# Protein changes in human DU145 prostate cancer cells treated with menadione

Menadione (vitamin K3) is a quinone that redox-cycles inside cells, producing superoxide and hydrogen peroxide, so it is widely used to impose oxidative stress. DU145 prostate cancer cells were exposed to menadione or left untreated. Whole-cell protein levels were then compared by label-free data-independent acquisition mass spectrometry.

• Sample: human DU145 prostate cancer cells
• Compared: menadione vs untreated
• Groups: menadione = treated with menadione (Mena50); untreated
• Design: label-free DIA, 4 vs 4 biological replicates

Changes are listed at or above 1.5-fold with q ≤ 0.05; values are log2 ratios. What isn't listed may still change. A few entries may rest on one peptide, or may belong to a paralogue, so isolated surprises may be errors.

Of 6333 proteins tested, 24 were higher and 181 lower in “menadione” than in “untreated”.

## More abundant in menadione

| gene | log2 ratio | consistent replicates |
| --- | --- | --- |
| IRS2 | +2.1 | 4/4 |
| CST3 | +1.6 | 4/4 |
| MAF1 | +1.3 | 4/4 |
| SNX16 | +1.2 | 4/4 |
| HMG20B | +1.1 | 2/2 |
| ATP12A | +1.0 | 2/2 |
| COQ7 | +1.0 | 3/3 |
| ANK2 | +1.0 | 3/3 |
| YY1 | +0.9 | 4/4 |
| MRPS33 | +0.8 | 4/4 |
| OCC1 | +0.8 | 4/4 |
| OGFRL1 | +0.8 | 3/3 |
| B4GALT6 | +0.8 | 4/4 |
| OPA3 | +0.7 | 4/4 |
| MRPL10 | +0.7 | 4/4 |
| RASA1 | +0.7 | 4/4 |
| RILPL1 | +0.7 | 4/4 |
| NR2F2 | +0.7 | 4/4 |
| CASP10 | +0.7 | 4/4 |
| TMEM168 | +0.6 | 4/4 |
| RAP2A | +0.6 | 4/4 |
| BANF1 | +0.6 | 4/4 |
| ZNF24 | +0.6 | 4/4 |
| ATXN1L | +0.6 | 3/3 |

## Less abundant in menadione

| gene | log2 ratio | consistent replicates |
| --- | --- | --- |
| SDC1 | -2.1 | 3/3 |
| CHD8 | -2.0 | 4/4 |
| QSER1 | -1.7 | 2/2 |
| SDC4 | -1.5 | 4/4 |
| TMEM115 | -1.4 | 4/4 |
| ESRP1 | -1.4 | 4/4 |
| RECQL5 | -1.4 | 4/4 |
| H1-4 | -1.3 | 4/4 |
| ZNF687 | -1.3 | 4/4 |
| MCM10 | -1.3 | 4/4 |
| GMIP | -1.2 | 4/4 |
| MCM3AP | -1.2 | 4/4 |
| SRBD1 | -1.2 | 4/4 |
| PDS5A | -1.2 | 4/4 |
| ERF | -1.2 | 2/2 |
| H1-2 | -1.2 | 4/4 |
| WAPL | -1.1 | 4/4 |
| SETX | -1.1 | 3/3 |
| H1-5 | -1.1 | 4/4 |
| BAZ1A | -1.1 | 4/4 |
| BRWD1 | -1.1 | 4/4 |
| BPTF | -1.1 | 4/4 |
| BMI1 | -1.1 | 4/4 |
| PDS5B | -1.1 | 4/4 |
| WDHD1 | -1.1 | 4/4 |
| MASTL | -1.1 | 4/4 |
| PIAS2 | -1.1 | 4/4 |
| ZC3HC1 | -1.1 | 4/4 |
| TUT1 | -1.1 | 4/4 |
| SUMO3 | -1.0 | 4/4 |
| SUMO2 | -1.0 | 4/4 |
| UBP1 | -1.0 | 4/4 |
| BAZ1B | -1.0 | 4/4 |
| SGCE | -1.0 | 4/4 |
| SMCHD1 | -1.0 | 4/4 |
| MSH6 | -1.0 | 4/4 |
| DDX21 | -1.0 | 4/4 |
| NUMA1 | -1.0 | 4/4 |
| RNF216 | -1.0 | 2/2 |
| XAB2 | -1.0 | 4/4 |
| ZC3H11A | -1.0 | 4/4 |
| ANGPTL1 | -1.0 | 4/4 |
| DEPDC1 | -0.9 | 3/3 |
| KIF4A | -0.9 | 4/4 |
| ZNF281 | -0.9 | 4/4 |
| BRCA1 | -0.9 | 2/2 |
| KIFC1 | -0.9 | 4/4 |
| MIDEAS | -0.9 | 4/4 |
| KDM2A | -0.9 | 4/4 |
| POGZ | -0.9 | 4/4 |
| ZMYM3 | -0.9 | 2/2 |
| RFC1 | -0.9 | 4/4 |
| ECT2 | -0.9 | 4/4 |
| CYREN | -0.9 | 4/4 |
| ZBTB1 | -0.9 | 3/3 |
| KIF18B | -0.9 | 4/4 |
| BLM | -0.9 | 3/3 |
| PRDX4 | -0.8 | 4/4 |
| MED16 | -0.8 | 3/3 |
| ZNF217 | -0.8 | 4/4 |
| DTWD1 | -0.8 | 4/4 |
| USP34 | -0.8 | 4/4 |
| MMADHC | -0.8 | 4/4 |
| MKI67 | -0.8 | 4/4 |
| FANCI | -0.8 | 4/4 |
| POLDIP3 | -0.8 | 4/4 |
| NRDE2 | -0.8 | 4/4 |
| CIZ1 | -0.8 | 4/4 |
| HEATR3 | -0.8 | 4/4 |
| SPINT1 | -0.8 | 4/4 |
| NIPBL | -0.8 | 3/3 |
| NKRF | -0.8 | 4/4 |
| ATRX | -0.8 | 3/3 |
| PARP2 | -0.8 | 4/4 |
| SLU7 | -0.8 | 4/4 |
| GKN2 | -0.8 | 4/4 |
| SKP2 | -0.8 | 4/4 |
| BAZ2A | -0.8 | 4/4 |
| ATF2 | -0.8 | 4/4 |
| PROCR | -0.8 | 4/4 |
| AHCTF1 | -0.8 | 3/3 |
| TOP2A | -0.8 | 4/4 |
| YAF2 | -0.8 | 4/4 |
| MORC3 | -0.8 | 4/4 |
| COIL | -0.8 | 4/4 |
| ZBTB21 | -0.8 | 4/4 |
| RGPD3/RGPD4 | -0.8 | 2/2 |
| RNGTT | -0.8 | 4/4 |
| GTF3C3 | -0.8 | 4/4 |
| KIF23 | -0.8 | 4/4 |
| PDCD11 | -0.8 | 4/4 |
| FHL2 | -0.8 | 4/4 |
| ATAD2 | -0.8 | 4/4 |
| FANCD2 | -0.8 | 4/4 |
| H1-0 | -0.8 | 4/4 |
| ZNHIT3 | -0.8 | 4/4 |
| EMSY | -0.8 | 4/4 |
| RBM28 | -0.8 | 4/4 |
| GGA2 | -0.8 | 4/4 |
| RGPD5 | -0.8 | 4/4 |
| PRPF6 | -0.8 | 4/4 |
| BRD1 | -0.8 | 4/4 |
| USP36 | -0.8 | 4/4 |
| UHRF2 | -0.8 | 4/4 |
| MACROH2A2 | -0.7 | 4/4 |
| PRC1 | -0.7 | 4/4 |
| MDC1 | -0.7 | 4/4 |
| HP1BP3 | -0.7 | 4/4 |
| PHC3 | -0.7 | 4/4 |
| RANBP2 | -0.7 | 4/4 |
| PHF2 | -0.7 | 4/4 |
| ALKBH7 | -0.7 | 4/4 |
| KDM3B | -0.7 | 4/4 |
| APBA3 | -0.7 | 4/4 |
| PTK7 | -0.7 | 4/4 |
| AFF4 | -0.7 | 4/4 |
| USP3 | -0.7 | 4/4 |
| ZCCHC4 | -0.7 | 4/4 |
| GTF2I | -0.7 | 4/4 |
| NELFCD | -0.7 | 4/4 |
| ZFC3H1 | -0.7 | 4/4 |
| CHD1L | -0.7 | 4/4 |
| MACROH2A1 | -0.7 | 4/4 |
| RXRB | -0.7 | 3/3 |
| INTS3 | -0.7 | 4/4 |
| JMJD1C | -0.7 | 3/3 |
| NOM1 | -0.7 | 4/4 |
| TIMELESS | -0.7 | 4/4 |
| SUGP2 | -0.7 | 4/4 |
| BANP | -0.7 | 3/3 |
| BCL2L12 | -0.7 | 4/4 |
| MECP2 | -0.7 | 4/4 |
| NSUN2 | -0.7 | 4/4 |
| CHD3 | -0.7 | 4/4 |
| RBL1 | -0.7 | 4/4 |
| SIN3B | -0.7 | 4/4 |
| WDR46 | -0.7 | 4/4 |
| RALYL | -0.7 | 2/2 |
| CHD4 | -0.7 | 4/4 |
| ZFAND1 | -0.7 | 4/4 |
| CWC22 | -0.7 | 4/4 |
| PUM3 | -0.7 | 4/4 |
| NSD2 | -0.7 | 4/4 |
| USP28 | -0.7 | 4/4 |
| PCF11 | -0.7 | 4/4 |
| NOP2 | -0.7 | 4/4 |
| TOE1 | -0.7 | 4/4 |
| HNRNPLL | -0.6 | 4/4 |
| SPEN | -0.6 | 4/4 |
| PPDPF | -0.6 | 4/4 |
| TOP1 | -0.6 | 4/4 |
| PDCD4 | -0.6 | 4/4 |
| PBX2 | -0.6 | 4/4 |
| MPDU1 | -0.6 | 4/4 |
| NUP153 | -0.6 | 4/4 |
| NECTIN1 | -0.6 | 4/4 |
| LY6K | -0.6 | 4/4 |
| RBIS | -0.6 | 4/4 |
| ACBD6 | -0.6 | 4/4 |
| HMCES | -0.6 | 4/4 |
| RBM15B | -0.6 | 3/3 |
| POLD3 | -0.6 | 4/4 |
| SENP3 | -0.6 | 4/4 |
| SYMPK | -0.6 | 4/4 |
| CDCA2 | -0.6 | 4/4 |
| RPS6KA4 | -0.6 | 4/4 |
| ADAR | -0.6 | 4/4 |
| THUMPD1 | -0.6 | 4/4 |
| INCENP | -0.6 | 4/4 |
| ASB3 | -0.6 | 4/4 |
| NACC1 | -0.6 | 4/4 |
| RBM17 | -0.6 | 4/4 |
| LYAR | -0.6 | 4/4 |
| SLC39A6 | -0.6 | 4/4 |
| EXOSC10 | -0.6 | 4/4 |
| TP53 | -0.6 | 4/4 |
| PHIP | -0.6 | 4/4 |
| TADA1 | -0.6 | 4/4 |
| ANLN | -0.6 | 4/4 |
| TMEM132A | -0.6 | 4/4 |
| TASOR | -0.6 | 4/4 |

Many of the decreases fall on chromatin-associated proteins: linker histones H1.2, H1.4 and H1.5, the cohesin regulators PDS5A, PDS5B and WAPL, and the remodellers BPTF, BAZ1A and CHD8. Replication and mitosis factors such as MCM10, WDHD1, MASTL and KIFC1 also fall, in line with stress-induced slowing of the cell cycle. Lower recovery of chromatin-bound proteins can also arise from oxidant-induced changes in their solubility during extraction, so these drops may not all reflect lower cellular amounts.